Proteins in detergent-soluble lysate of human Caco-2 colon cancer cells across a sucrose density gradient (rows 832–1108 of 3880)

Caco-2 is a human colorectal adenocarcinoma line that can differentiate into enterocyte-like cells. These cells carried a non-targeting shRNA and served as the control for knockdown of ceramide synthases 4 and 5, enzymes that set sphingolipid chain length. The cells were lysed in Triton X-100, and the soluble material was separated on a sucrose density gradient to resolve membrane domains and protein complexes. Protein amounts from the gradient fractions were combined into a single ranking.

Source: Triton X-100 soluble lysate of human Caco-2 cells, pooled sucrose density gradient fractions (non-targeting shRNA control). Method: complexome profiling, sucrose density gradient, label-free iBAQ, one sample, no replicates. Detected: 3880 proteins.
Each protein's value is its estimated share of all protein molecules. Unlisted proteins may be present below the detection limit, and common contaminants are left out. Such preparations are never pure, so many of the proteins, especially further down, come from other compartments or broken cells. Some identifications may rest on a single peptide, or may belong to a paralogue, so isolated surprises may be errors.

• SERBP1 (SERPINE1 mRNA-binding protein 1) [Q8NC51]	110 ppm, annotated in: cytoplasm and nucleus
• YWHAH (14-3-3 protein eta) [Q04917]	110 ppm
• GOLGA7 (Golgin subfamily A member 7) [Q7Z5G4]	110 ppm, annotated in: Golgi
• TARS1 (Threonine--tRNA ligase 1, cytoplasmic) [P26639]	110 ppm, annotated in: cytoplasm
• TXN2 (Thioredoxin, mitochondrial) [Q99757]	110 ppm, annotated in: mitochondrion
• MOGS (Mannosyl-oligosaccharide glucosidase) [Q13724]	110 ppm, annotated in: endoplasmic reticulum
• NFU1 (NFU1 iron-sulfur cluster scaffold homolog, mitochondrial) [Q9UMS0]	110 ppm, annotated in: mitochondrion and cytoplasm
• PMM2 (Phosphomannomutase 2) [O15305]	110 ppm, annotated in: cytoplasm
• ITGAV (Integrin alpha-V) [P06756]	110 ppm, annotated in: cell membrane and cell junction
• GSR (Glutathione reductase, mitochondrial) [P00390]	110 ppm, annotated in: mitochondrion and cytoplasm
• SURF4 (Surfeit 4) [Q5T8U5]	110 ppm
• HARS1 (Histidine--tRNA ligase, cytoplasmic) [P12081]	110 ppm, annotated in: cytoplasm
• CTSA (Carboxypeptidase) [X6R5C5]	110 ppm
• HEBP2 (Heme-binding protein 2) [Q9Y5Z4]	110 ppm, annotated in: cytoplasm and mitochondrion
• C1orf210 (Type III endosome membrane protein TEMP) [Q8IVY1]	110 ppm, annotated in: membrane and early endosome
• NOLC1 (Nucleolar and coiled-body phosphoprotein 1) [A0A0A0MRM9]	110 ppm
• YBX3 (Y-box-binding protein 3) [P16989]	110 ppm, annotated in: cytoplasm and nucleus
• RTCB (RNA-splicing ligase RtcB homolog) [Q9Y3I0]	110 ppm, annotated in: nucleus and cytoplasm
• SPCS3 (Signal peptidase complex subunit 3) [P61009]	110 ppm, annotated in: endoplasmic reticulum
• UBE2S (Ubiquitin-conjugating enzyme E2 S) [Q16763]	110 ppm
• SPTLC2 (Serine palmitoyltransferase 2) [O15270]	110 ppm, annotated in: endoplasmic reticulum
• CXADR (Coxsackievirus and adenovirus receptor) [P78310]	110 ppm, annotated in: cell membrane and basolateral cell membrane
• PSME3IP1 (PSME3-interacting protein) [Q9GZU8]	110 ppm, annotated in: nucleus
• ERGIC3 (Endoplasmic reticulum-Golgi intermediate compartment protein 3) [H0Y5K5]	110 ppm
• TES (Testin) [Q9UGI8]	110 ppm, annotated in: cytoplasm and cell junction
• CAPN1 (Calpain-1 catalytic subunit) [P07384]	110 ppm, annotated in: cytoplasm and cell membrane
• OCLN (Occludin) [A0A0G2JMZ8]	110 ppm
• METAP2 (Methionine aminopeptidase 2) [P50579]	110 ppm, annotated in: cytoplasm
• LIN7C (Protein lin-7 homolog C) [Q9NUP9]	110 ppm, annotated in: cell membrane and basolateral cell membrane
• RPA2 (Replication protein A 32 kDa subunit) [P15927]	110 ppm, annotated in: nucleus and pml body
• GTF2A2 (Transcription initiation factor IIA subunit 2) [P52657]	100 ppm, annotated in: nucleus
• CDH17 (Cadherin-17) [Q12864]	100 ppm, annotated in: cell membrane
• BOLA3 (BolA-like protein 3) [Q53S33]	100 ppm, annotated in: mitochondrion
• GALNT6 (Polypeptide N-acetylgalactosaminyltransferase 6) [Q8NCL4]	100 ppm, annotated in: Golgi
• FDXR (NADPH:adrenodoxin oxidoreductase, mitochondrial) [P22570]	100 ppm, annotated in: mitochondrion
• SLC46A1 (Proton-coupled folate transporter) [Q96NT5]	100 ppm, annotated in: cell membrane and apical cell membrane
• PACSIN2 (Protein kinase C and casein kinase substrate in neurons protein 2) [A0A0U1RR22]	100 ppm
• NTPCR (Cancer-related nucleoside-triphosphatase) [Q9BSD7]	100 ppm
• CRK (Adapter molecule crk) [P46108]	100 ppm, annotated in: cytoplasm and cell membrane
• PPP2R1A (Serine/threonine-protein phosphatase 2A 65 kDa regulatory subunit A alpha isoform) [P30153]	100 ppm, annotated in: cytoplasm and nucleus
• RPE (Ribulose-phosphate 3-epimerase) [Q96AT9]	100 ppm
• NAMPT (Nicotinamide phosphoribosyltransferase) [P43490]	100 ppm, annotated in: nucleus and cytoplasm
• FLNC (Filamin-C) [Q14315]	100 ppm, annotated in: cytoplasm and membrane
• NDUFA2 (NADH dehydrogenase [ubiquinone] 1 alpha subcomplex subunit 2) [O43678]	100 ppm, annotated in: mitochondrion
• PFN2 (Profilin) [C9J0J7]	100 ppm
• TMEM41B (Transmembrane protein 41B) [E9PJ42]	100 ppm
• ACBD3 (Golgi resident protein GCP60) [Q9H3P7]	100 ppm, annotated in: Golgi and mitochondrion
• CIRBP (Cold-inducible RNA-binding protein) [Q14011]	100 ppm, annotated in: nucleus and nucleoplasm
• G6PD (Glucose-6-phosphate 1-dehydrogenase) [P11413]	100 ppm, annotated in: cytoplasm and cytosol
• CD2AP (CD2-associated protein) [Q9Y5K6]	99 ppm, annotated in: cytoplasm and cytoskeleton
• PGP (Glycerol-3-phosphate phosphatase) [A6NDG6]	99 ppm
• PITPNB (Phosphatidylinositol transfer protein beta isoform) [P48739]	99 ppm, annotated in: Golgi and endoplasmic reticulum
• SMPDL3B (Acid sphingomyelinase-like phosphodiesterase 3b) [Q92485]	99 ppm, annotated in: secreted and cell membrane
• PRMT1 (Protein arginine N-methyltransferase 1) [E9PKG1]	99 ppm
• ESYT2 (Extended synaptotagmin-2) [H7BXI1]	98 ppm
• PCLAF (PCNA-associated factor) [Q15004]	98 ppm, annotated in: nucleus and cytoplasm
• FAU (40S ribosomal protein S30) [E9PR30]	98 ppm
• TMEM214 (Transmembrane protein 214) [Q6NUQ4]	98 ppm, annotated in: endoplasmic reticulum
• NUCKS1 (Nuclear ubiquitous casein and cyclin-dependent kinase substrate 1) [Q9H1E3]	98 ppm, annotated in: nucleus and chromosome
• PDCD6IP (Programmed cell death 6-interacting protein) [Q8WUM4]	98 ppm, annotated in: cytoplasm and cytosol
• IPO5 (Importin-5) [O00410]	97 ppm, annotated in: cytoplasm and nucleus
• FABP3 (Fatty acid-binding protein, heart) [S4R371]	97 ppm
• CDC42SE2 (CDC42 small effector protein 2) [Q9NRR3]	96 ppm, annotated in: cytoplasm and cytoskeleton
• GOLM1 (Golgi membrane protein 1) [Q8NBJ4]	96 ppm, annotated in: Golgi
• ATP6V0C (V-type proton ATPase 16 kDa proteolipid subunit c) [P27449]	96 ppm, annotated in: cytoplasmic vesicle and clathrin-coated vesicle membrane
• ITGA2 (Integrin alpha-2) [P17301]	95 ppm, annotated in: membrane
• AK3 (GTP:AMP phosphotransferase AK3, mitochondrial) [Q9UIJ7]	95 ppm, annotated in: mitochondrion
• MRTO4 (mRNA turnover protein 4 homolog) [Q9UKD2]	95 ppm, annotated in: nucleus and nucleolus
• DNM1L (Dynamin-1-like protein) [O00429]	95 ppm, annotated in: cytoplasm and cytosol
• PYGL (Glycogen phosphorylase, liver form) [P06737]	94 ppm, annotated in: cytoplasm and cytosol
• ABHD10 (Palmitoyl-protein thioesterase ABHD10, mitochondrial) [Q9NUJ1]	94 ppm, annotated in: mitochondrion
• UBE2E1 (Ubiquitin-conjugating enzyme E2 E1) [H7C061]	94 ppm
• OVCA2 (Esterase OVCA2) [Q8WZ82]	94 ppm
• UBAP2L (Ubiquitin-associated protein 2-like) [Q14157]	94 ppm, annotated in: nucleus and chromosome
• BCAT1 (Branched-chain-amino-acid aminotransferase, cytosolic) [P54687]	93 ppm, annotated in: cytoplasm
• VPS26A (Vacuolar protein sorting-associated protein 26A) [O75436]	93 ppm, annotated in: cytoplasm and endosome membrane
• HACD3 (Very-long-chain (3R)-3-hydroxyacyl-CoA dehydratase 3) [Q9P035]	93 ppm, annotated in: endoplasmic reticulum
• CKAP4 (Cytoskeleton-associated protein 4) [Q07065]	93 ppm, annotated in: endoplasmic reticulum and cell membrane
• PGRMC2 (Membrane-associated progesterone receptor component 2) [O15173]	93 ppm, annotated in: membrane and nucleus
• OTUB1 (Ubiquitin thioesterase OTUB1) [F5GYN4]	92 ppm
• PDCD5 (Programmed cell death protein 5) [O14737]	92 ppm
• DDX1 (ATP-dependent RNA helicase DDX1) [Q92499]	92 ppm, annotated in: nucleus and cytoplasm
• SPRYD7 (SPRY domain-containing protein 7) [Q5W111]	92 ppm
• BCL2L1 (Bcl-2-like protein 1) [Q5QP56]	92 ppm
• ACTR2 (Actin-related protein 2) [P61160]	92 ppm, annotated in: cytoplasm and cytoskeleton
• PPA2 (Inorganic pyrophosphatase 2, mitochondrial) [Q9H2U2]	91 ppm, annotated in: mitochondrion
• RBBP7 (Histone-binding protein RBBP7) [Q16576]	91 ppm, annotated in: nucleus
• PAWR (PRKC apoptosis WT1 regulator protein) [Q96IZ0]	91 ppm, annotated in: cytoplasm and nucleus
• VPS35 (Vacuolar protein sorting-associated protein 35) [Q96QK1]	90 ppm, annotated in: cytoplasm and membrane
• BTF3L4 (Transcription factor BTF3 homolog 4) [Q96K17]	90 ppm
• ANP32E (Acidic leucine-rich nuclear phosphoprotein 32 family member E) [Q9BTT0]	90 ppm, annotated in: cytoplasm and nucleus
• SDCBP (Syntenin-1) [O00560]	89 ppm, annotated in: cell junction and focal adhesion
• PMPCB (Mitochondrial-processing peptidase subunit beta) [O75439]	89 ppm, annotated in: mitochondrion
• RPS19 (Small ribosomal subunit protein eS19) [P39019]	89 ppm, annotated in: cytoplasm and nucleus
• EBF2 (Transcription factor COE2) [B7Z934]	89 ppm
• NDUFAF3 (NADH dehydrogenase [ubiquinone] 1 alpha subcomplex assembly factor 3) [Q9BU61]	89 ppm, annotated in: nucleus and mitochondrion
• PAK2 (Serine/threonine-protein kinase PAK 2) [Q13177]	88 ppm, annotated in: cytoplasm and nucleus
• TMEM43 (Transmembrane protein 43) [Q9BTV4]	88 ppm, annotated in: endoplasmic reticulum and nucleus
• ARL3 (ADP-ribosylation factor-like protein 3) [P36405]	88 ppm, annotated in: Golgi and cytoplasm
• DNPH1 (2-deoxynucleoside 5-phosphate N-hydrolase 1) [H0Y8X4]	88 ppm
• BOLA2 (BolA-like protein 2) [A0A087WZT3]	87 ppm
• CDV3 (Protein CDV3 homolog) [Q9UKY7]	87 ppm, annotated in: cytoplasm
• RPS7 (Small ribosomal subunit protein eS7) [P62081]	87 ppm, annotated in: cytoplasm and cytoskeleton
• ALDH1B1 (Aldehyde dehydrogenase X, mitochondrial) [P30837]	87 ppm, annotated in: mitochondrion
• CPOX (Oxygen-dependent coproporphyrinogen-III oxidase, mitochondrial) [P36551]	87 ppm, annotated in: mitochondrion
• DDX5 (Probable ATP-dependent RNA helicase DDX5) [J3KTA4]	87 ppm
• ACADM (Medium-chain-specific acyl-CoA dehydrogenase, mitochondrial) [B7Z9I1]	87 ppm
• TPD52L1 (Tumor protein D53) [E9PNK6]	86 ppm
• SEPHS1 (Selenide, water dikinase 1) [P49903]	86 ppm, annotated in: cell membrane and nucleus
• VDAC1 (Non-selective voltage-gated ion channel VDAC1) [P21796]	86 ppm, annotated in: mitochondrion and cell membrane
• PI4K2A (Phosphatidylinositol 4-kinase type 2-alpha) [Q9BTU6]	85 ppm, annotated in: Golgi and membrane raft
• TIGAR (Fructose-2,6-bisphosphatase TIGAR) [Q9NQ88]	85 ppm, annotated in: cytoplasm and nucleus
• TGM2 (Protein-glutamine gamma-glutamyltransferase 2) [P21980]	84 ppm, annotated in: cytoplasm and cytosol
• PTK7 (Inactive tyrosine-protein kinase 7) [Q13308]	84 ppm, annotated in: membrane and cell junction
• TM9SF2 (Transmembrane 9 superfamily member 2) [Q99805]	84 ppm, annotated in: endosome membrane and Golgi
• AP1G1 (AP-1 complex subunit gamma-1) [O43747]	84 ppm, annotated in: Golgi and cytoplasmic vesicle
• SBDS (Ribosome maturation protein SBDS) [Q9Y3A5]	84 ppm, annotated in: cytoplasm and nucleus
• CD58 (Lymphocyte function-associated antigen 3) [H0YDI1]	83 ppm
• CSRP2 (Cysteine and glycine-rich protein 2) [F8VQR7]	83 ppm
• TMEM9 (Transmembrane protein 9) [B1ALM5]	83 ppm
• BPNT1 (3'(2'),5'-bisphosphate nucleotidase 1) [O95861]	83 ppm
• STT3A (Dolichyl-diphosphooligosaccharide--protein glycosyltransferase subunit STT3A) [P46977]	83 ppm, annotated in: endoplasmic reticulum
• SPINT2 (Kunitz-type protease inhibitor 2) [O43291]	83 ppm, annotated in: cell membrane and cytoplasm
• PREP (Prolyl endopeptidase) [P48147]	83 ppm, annotated in: cytoplasm
• ARL2 (ADP-ribosylation factor-like protein 2) [P36404]	83 ppm, annotated in: mitochondrion and cytoplasm
• L2HGDH (L-2-hydroxyglutarate dehydrogenase, mitochondrial) [Q9H9P8]	82 ppm, annotated in: mitochondrion
• ANXA7 (Annexin A7) [P20073]	82 ppm
• NIT2 (Omega-amidase NIT2) [Q9NQR4]	82 ppm, annotated in: cytoplasm
• TMEM263 (Transmembrane protein 263) [Q8WUH6]	82 ppm, annotated in: membrane
• ARSE (Arylsulfatase E) [F5H324]	82 ppm
• RETREG3 (Reticulophagy regulator 3) [Q86VR2]	82 ppm, annotated in: endoplasmic reticulum
• TNPO1 (Transportin-1) [Q92973]	81 ppm, annotated in: cytoplasm and nucleus
• GRHPR (Glyoxylate reductase/hydroxypyruvate reductase) [U3KQ56]	81 ppm
• SIGIRR (Single Ig IL-1-related receptor) [Q6IA17]	81 ppm, annotated in: membrane
• FCGRT (IgG receptor FcRn large subunit p51) [P55899]	81 ppm, annotated in: cell membrane and endosome membrane
• ECHDC1 (Ethylmalonyl-CoA decarboxylase) [Q9NTX5]	81 ppm, annotated in: cytoplasm and cytosol
• SMAP1 (Stromal membrane-associated protein 1) [Q8IYB5]	80 ppm, annotated in: cell membrane
• ATP5F1EP2 (ATP synthase subunit epsilon-like protein, mitochondrial) [Q5VTU8]	80 ppm, annotated in: mitochondrion
• TMEM258 (Transmembrane protein 258) [F5GWH5]	80 ppm
• RPL31 (60S ribosomal protein L31) [H7C2W9]	79 ppm
• PDZK1 (Na(+)/H(+) exchange regulatory cofactor NHE-RF3) [Q5T2W1]	79 ppm, annotated in: membrane and cell membrane
• NADK2 (NAD kinase 2, mitochondrial) [Q4G0N4]	79 ppm, annotated in: mitochondrion
• RALB (Ras-related protein Ral-B) [P11234]	78 ppm, annotated in: cell membrane and midbody
• WARS1 (Tryptophan--tRNA ligase, cytoplasmic) [P23381]	78 ppm, annotated in: cytoplasm
• TFG (Protein TFG) [Q92734]	78 ppm, annotated in: endoplasmic reticulum
• PFDN2 (Prefoldin subunit 2) [Q9UHV9]	78 ppm, annotated in: nucleus and cytoplasm
• SGPL1 (Sphingosine-1-phosphate lyase 1) [O95470]	78 ppm, annotated in: endoplasmic reticulum
• RALA (Ras-related protein Ral-A) [P11233]	77 ppm, annotated in: cell membrane and cleavage furrow
• HINT3 (Adenosine 5'-monophosphoramidase HINT3) [Q9NQE9]	77 ppm, annotated in: cytoplasm and nucleus
• SAE1 (SUMO-activating enzyme subunit 1) [Q9UBE0]	77 ppm, annotated in: nucleus
• DBNL (Drebrin-like protein) [Q9UJU6]	76 ppm, annotated in: cytoplasm and cytoskeleton
• LMAN2L (VIP36-like protein) [Q9H0V9]	76 ppm, annotated in: endoplasmic reticulum and Golgi
• HSD17B11 (Estradiol 17-beta-dehydrogenase 11) [Q8NBQ5]	76 ppm, annotated in: endoplasmic reticulum and lipid droplet
• UMPS (Uridine 5'-monophosphate synthase) [P11172]	76 ppm
• SSB (Lupus La protein) [P05455]	76 ppm, annotated in: nucleus
• NMT1 (Glycylpeptide N-tetradecanoyltransferase 1) [P30419]	76 ppm, annotated in: cytoplasm and cytosol
• PTGES2 (Prostaglandin E synthase 2) [Q9H7Z7]	76 ppm, annotated in: Golgi and cytoplasm
• ADD1 (Alpha-adducin) [E7EV99]	76 ppm
• DEK (Protein DEK) [P35659]	75 ppm, annotated in: nucleus
• AGMAT (Guanidino acid hydrolase, mitochondrial) [Q9BSE5]	75 ppm, annotated in: mitochondrion
• SNX12 (Sorting nexin-12) [A0A087X0R6]	75 ppm
• TTLL12 (Tubulin--tyrosine ligase-like protein 12) [Q14166]	75 ppm, annotated in: cytoplasm and midbody
• CRABP2 (Cellular retinoic acid-binding protein 2) [P29373]	75 ppm, annotated in: cytoplasm and endoplasmic reticulum
• PAICS (Bifunctional phosphoribosylaminoimidazole carboxylase/phosphoribosylaminoimidazole succinocarboxamide synthetase) [P22234]	75 ppm
• AASDHPPT (L-aminoadipate-semialdehyde dehydrogenase-phosphopantetheinyl transferase) [Q9NRN7]	74 ppm, annotated in: cytoplasm and cytosol
• DNAJA1 (DnaJ homolog subfamily A member 1) [P31689]	74 ppm, annotated in: membrane and cytoplasm
• TRIM25 (E3 ubiquitin/ISG15 ligase TRIM25) [Q14258]	74 ppm, annotated in: cytoplasm and stress granule
• BLVRA (Biliverdin reductase A) [P53004]	74 ppm, annotated in: cytoplasm and cytosol
• RPLP1 (Large ribosomal subunit protein P1) [P05386]	74 ppm
• CCDC47 (PAT complex subunit CCDC47) [Q96A33]	74 ppm, annotated in: endoplasmic reticulum and rough endoplasmic reticulum membrane
• ACADSB (Short/branched chain specific acyl-CoA dehydrogenase, mitochondrial) [P45954]	73 ppm, annotated in: mitochondrion
• ASNS (Asparagine synthetase [glutamine-hydrolyzing]) [P08243]	73 ppm
• RABAC1 (PRA1 family protein) [M0R3D4]	73 ppm
• PRTFDC1 (Phosphoribosyltransferase domain-containing protein 1) [Q9NRG1]	73 ppm
• BZW2 (Basic leucine zipper and W2 domain-containing protein 2) [E7ETZ4]	72 ppm
• RHOC (Rho-related GTP-binding protein RhoC) [Q5JR08]	72 ppm
• NDUFAB1 (Acyl carrier protein, mitochondrial) [O14561]	72 ppm, annotated in: mitochondrion
• ATP5F1D (ATP synthase F(1) complex subunit delta, mitochondrial) [P30049]	72 ppm, annotated in: mitochondrion
• PSMG3 (Proteasome assembly chaperone 3) [Q9BT73]	72 ppm
• JPT1 (Jupiter microtubule associated homolog 1) [Q9UK76]	72 ppm, annotated in: nucleus and cytoplasm
• SEC23IP (SEC23-interacting protein) [Q9Y6Y8]	72 ppm, annotated in: cytoplasmic vesicle and copii-coated vesicle membrane
• RPS5 (40S ribosomal protein S5) [M0R0F0]	72 ppm
• SUMO3 (SMT3 suppressor of mif two 3 homolog 3 (Yeast), isoform CRA_d) [A8MUA9]	71 ppm
• ZC3HAV1L (Zinc finger CCCH-type antiviral protein 1-like) [Q96H79]	71 ppm
• USO1 (General vesicular transport factor p115) [O60763]	71 ppm, annotated in: cytoplasm and cytosol
• CSNK2B (Casein kinase II subunit beta) [P67870]	71 ppm, annotated in: nucleus
• PNPT1 (Polyribonucleotide nucleotidyltransferase 1, mitochondrial) [Q8TCS8]	71 ppm, annotated in: cytoplasm and mitochondrion
• TPD52 (Tumor protein D52) [P55327]	71 ppm
• RBP2 (Retinol-binding protein 2) [P50120]	71 ppm, annotated in: cytoplasm
• SFT2D2 (Vesicle transport protein) [Q5TIH2]	71 ppm
• RPL5 (60S ribosomal protein L5) [Q5T7N0]	71 ppm
• BCCIP (BRCA2 and CDKN1A-interacting protein) [Q9P287]	71 ppm, annotated in: nucleus and cytoplasm
• GOLGA5 (Golgin subfamily A member 5) [Q8TBA6]	70 ppm, annotated in: Golgi
• AAMP (Angio-associated migratory cell protein) [C9JG97]	70 ppm
• DCTPP1 (dCTP pyrophosphatase 1) [Q9H773]	70 ppm, annotated in: mitochondrion and nucleus
• IQGAP1 (Ras GTPase-activating-like protein IQGAP1) [P46940]	70 ppm, annotated in: cell membrane and nucleus
• CPSF6 (Cleavage and polyadenylation-specificity factor subunit 6) [F8WJN3]	70 ppm
• PKP2 (Plakophilin-2) [Q99959]	70 ppm, annotated in: nucleus and cell junction
• CPNE3 (Copine-3) [O75131]	69 ppm, annotated in: nucleus and cytoplasm
• DDX6 (Probable ATP-dependent RNA helicase DDX6) [P26196]	69 ppm, annotated in: cytoplasm and p-body
• ILVBL (2-hydroxyacyl-CoA lyase 2) [A1L0T0]	69 ppm, annotated in: endoplasmic reticulum
• UBQLN1 (Ubiquilin-1) [Q9UMX0]	69 ppm, annotated in: cytoplasm and nucleus
• MCM4 (DNA replication licensing factor MCM4) [P33991]	69 ppm, annotated in: nucleus and chromosome
• TECR (Very-long-chain enoyl-CoA reductase) [Q9NZ01]	69 ppm, annotated in: endoplasmic reticulum
• hCG_2043426 (HCG2043426, isoform CRA_b) [F6QDS0]	69 ppm
• ISCA1 (Iron-sulfur cluster assembly 1 homolog, mitochondrial) [Q9BUE6]	69 ppm, annotated in: mitochondrion
• SMIM1 (Small integral membrane protein 1) [H3BS66]	69 ppm
• CORO1B (Coronin-1B) [Q9BR76]	68 ppm, annotated in: cytoplasm and cytoskeleton
• SCD (Stearoyl-CoA desaturase) [O00767]	68 ppm, annotated in: endoplasmic reticulum
• ITGB5 (Integrin beta-5) [P18084]	68 ppm, annotated in: cell membrane
• FARSB (Phenylalanine--tRNA ligase beta subunit) [Q9NSD9]	68 ppm, annotated in: cytoplasm
• MCM5 (DNA replication licensing factor MCM5) [P33992]	68 ppm, annotated in: nucleus and chromosome
• MSH2 (DNA mismatch repair protein Msh2) [P43246]	68 ppm, annotated in: nucleus and chromosome
• GOLGB1 (Golgin subfamily B member 1) [Q14789]	68 ppm, annotated in: Golgi
• SEC23A (Protein transport protein Sec23A) [Q15436]	68 ppm, annotated in: cytoplasmic vesicle and copii-coated vesicle membrane
• ENOPH1 (Enolase-phosphatase E1) [Q9UHY7]	67 ppm, annotated in: cytoplasm and nucleus
• DYNLL2 (Dynein light chain 2, cytoplasmic) [Q96FJ2]	67 ppm, annotated in: cytoplasm and cytoskeleton
• PDCD10 (Programmed cell death protein 10) [Q9BUL8]	67 ppm, annotated in: cytoplasm and Golgi
• MIEN1 (Migration and invasion enhancer 1) [Q9BRT3]	67 ppm, annotated in: cytoplasm and cytosol
• SRM (Spermidine synthase) [P19623]	67 ppm
• NUBP2 (Cytosolic Fe-S cluster assembly factor NUBP2) [Q9Y5Y2]	67 ppm, annotated in: nucleus and cytoplasm
• PSME2 (Proteasome activator complex subunit 2) [A0A087X1Z3]	66 ppm
• AKR7A2 (Aflatoxin B1 aldehyde reductase member 2) [O43488]	66 ppm, annotated in: mitochondrion and Golgi
• LRRC47 (Leucine-rich repeat-containing protein 47) [Q8N1G4]	66 ppm
• YAP1 (Transcriptional coactivator YAP1) [P46937]	66 ppm, annotated in: cytoplasm and nucleus
• CFDP1 (Craniofacial development protein 1) [Q9UEE9]	66 ppm, annotated in: chromosome and centromere
• PERP (p53 apoptosis effector related to PMP-22) [Q96FX8]	65 ppm, annotated in: cell junction and desmosome
• SCRN1 (Secernin-1) [Q12765]	65 ppm, annotated in: cytoplasm
• MAT2B (Methionine adenosyltransferase 2 subunit beta) [Q9NZL9]	65 ppm
• HSPB1 (Heat shock protein beta-1) [P04792]	65 ppm, annotated in: cytoplasm and nucleus
• PBDC1 (Protein PBDC1) [Q9BVG4]	65 ppm
• SLC12A2 (Solute carrier family 12 member 2) [P55011]	65 ppm, annotated in: basolateral cell membrane
• DECR1 (2,4-dienoyl-CoA reductase [(3E)-enoyl-CoA-producing], mitochondrial) [Q16698]	65 ppm, annotated in: mitochondrion
• PSMA7 (Proteasome subunit alpha type-7) [O14818]	65 ppm, annotated in: cytoplasm and nucleus
• STX7 (Syntaxin-7) [O15400]	65 ppm, annotated in: early endosome membrane
• CISD2 (CDGSH iron-sulfur domain-containing protein 2) [Q8N5K1]	65 ppm, annotated in: endoplasmic reticulum and mitochondrion
• ERH (Enhancer of rudimentary homolog) [P84090]	65 ppm, annotated in: nucleus
• TPR (Nucleoprotein TPR) [P12270]	64 ppm, annotated in: nucleus and nuclear pore complex
• RP2 (Protein XRP2) [O75695]	64 ppm, annotated in: cell membrane and cell projection
• ATP5MG (ATP synthase membrane subunit g) [E9PN17]	64 ppm
• MSRB2 (Methionine-R-sulfoxide reductase B2, mitochondrial) [H0YE51]	64 ppm
• SLC38A2 (Sodium-coupled neutral amino acid symporter 2) [Q96QD8]	64 ppm, annotated in: cell membrane
• POLR2H (DNA-directed RNA polymerases I, II, and III subunit RPABC3) [C9JLU1]	64 ppm
• GOLT1B (Vesicle transport protein GOT1B) [Q9Y3E0]	64 ppm, annotated in: Golgi
• SEPTIN9 (Septin-9) [Q9UHD8]	63 ppm, annotated in: cytoplasm and cytoskeleton
• ENAH (Protein enabled homolog) [A0A0U1RRM6]	63 ppm
• ARPC1B (Actin-related protein 2/3 complex subunit 1B) [O15143]	63 ppm, annotated in: cytoplasm and cytoskeleton
• LMNA (Prelamin-A/C) [P02545]	63 ppm, annotated in: nucleus and nucleoplasm
• HM13 (Signal peptide peptidase) [Q8TCT9]	63 ppm, annotated in: endoplasmic reticulum and membrane
• VPS25 (Vacuolar protein-sorting-associated protein 25) [Q9BRG1]	63 ppm, annotated in: cytoplasm and endosome membrane
• AKR1A1 (Aldo-keto reductase family 1 member A1) [P14550]	62 ppm, annotated in: cytoplasm and cytosol
• C2orf80 (Uncharacterized protein C2orf80) [H7BZF5]	62 ppm
• CTSC (Dipeptidyl peptidase 1) [P53634]	62 ppm, annotated in: lysosome
• ACSS1 (Acetyl-coenzyme A synthetase 2-like, mitochondrial) [Q9NUB1]	62 ppm, annotated in: mitochondrion
• PMVK (Phosphomevalonate kinase) [Q15126]	62 ppm, annotated in: cytoplasm and cytosol
• PSME3 (Proteasome activator complex subunit 3) [P61289]	62 ppm, annotated in: nucleus and cytoplasm
• CLPX (ATP-dependent clpX-like chaperone, mitochondrial) [O76031]	61 ppm, annotated in: mitochondrion
• CTPS1 (CTP synthase 1) [P17812]	61 ppm, annotated in: cytoplasm and cytosol
• DDAH1 (N(G),N(G)-dimethylarginine dimethylaminohydrolase 1) [O94760]	61 ppm
• HNF1A (Hepatocyte nuclear factor 1-alpha) [U3KQS6]	61 ppm
• PAFAH1B1 (Platelet-activating factor acetylhydrolase IB subunit beta) [P43034]	61 ppm, annotated in: cytoplasm and cytoskeleton
• CDC42SE1 (CDC42 small effector protein 1) [Q9NRR8]	60 ppm, annotated in: cytoplasm and cytoskeleton
• FAM174B (Membrane protein FAM174B) [Q3ZCQ3]	60 ppm, annotated in: cell membrane and Golgi
• SDR39U1 (Epimerase family protein SDR39U1) [Q9NRG7]	60 ppm
• NSF (Vesicle-fusing ATPase) [I3L0N3]	60 ppm
• PLXNB2 (Plexin-B2) [O15031]	60 ppm, annotated in: cell membrane
• UBQLN4 (Ubiquilin-4) [Q9NRR5]	60 ppm, annotated in: nucleus and cytoplasm
• IDI1 (Isopentenyl-diphosphate Delta-isomerase 1) [Q13907]	60 ppm, annotated in: peroxisome
• PTGR1 (Prostaglandin reductase 1) [Q14914]	60 ppm, annotated in: cytoplasm
• FAM151A (Protein FAM151A) [Q8WW52]	60 ppm, annotated in: membrane
• ADISSP (Adipose-secreted signaling protein) [Q9GZN8]	60 ppm, annotated in: secreted
• TLN1 (Talin-1) [Q9Y490]	59 ppm, annotated in: cell projection and ruffle membrane
• AMACR (Alpha-methylacyl-CoA racemase) [D6RB81]	59 ppm
• BPHL (Serine hydrolase BPHL) [Q86WA6]	59 ppm, annotated in: mitochondrion
• RTL8C (Retrotransposon Gag-like protein 8C) [A6ZKI3]	59 ppm
• CORO1C (Coronin-1C) [Q9ULV4]	59 ppm, annotated in: cell membrane and cell projection
• B4GALT1 (Beta-1,4-galactosyltransferase 1) [P15291]	59 ppm, annotated in: Golgi and cell membrane